## Cytoplasmic polyadenylation element-binding protein 1 (CPEB1), Homo sapiens [Q9BZB8]

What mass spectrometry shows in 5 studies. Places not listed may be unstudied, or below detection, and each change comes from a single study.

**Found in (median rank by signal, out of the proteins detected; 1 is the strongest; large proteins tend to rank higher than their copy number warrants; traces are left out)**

* oocytes | no. 490 of 1900 (1 study)
* T-REx-293 cells | no. 5100 of 8900 (1 study)

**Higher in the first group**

* doxycycline-induced SPG7 E409Q vs uninduced (DMSO), in human HEK cells with inducible His-tagged SPG7: 1.6× (n=5)

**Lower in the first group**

* in vivo matured MII vs germinal vesicle stage, in human oocytes: quantified only in GV oocytes (n=12)

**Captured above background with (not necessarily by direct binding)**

* RNA1.2 sense probe vs antisense probe, in lncRNA RAP-MS pull-downs from human foreskin fibroblasts lytically infected with HCMV Toledo: quantified only in RNA1.2 sense (n=2)

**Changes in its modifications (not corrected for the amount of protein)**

* S246 phosphorylation (Q9BZB8): 10% serum (10 min) vs untreated, in human cardiac myocytes (HCM) in culture: 58× higher (n=4)